**V-type proton ATPase catalytic subunit A (Os02g0175400), Oryza sativa**

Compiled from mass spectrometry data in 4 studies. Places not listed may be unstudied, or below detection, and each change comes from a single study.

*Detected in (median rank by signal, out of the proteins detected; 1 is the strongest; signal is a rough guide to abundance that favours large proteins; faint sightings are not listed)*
* leaf; #1100 of 7500 (3 studies, 410 to 1100)
* seedling; #2500 of 4200 (1 study)
* seed; #4100 of 6000 (1 study)

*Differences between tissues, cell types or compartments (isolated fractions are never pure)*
* seed vs leaf — Oryza sativa — 6.6× lower (n=3)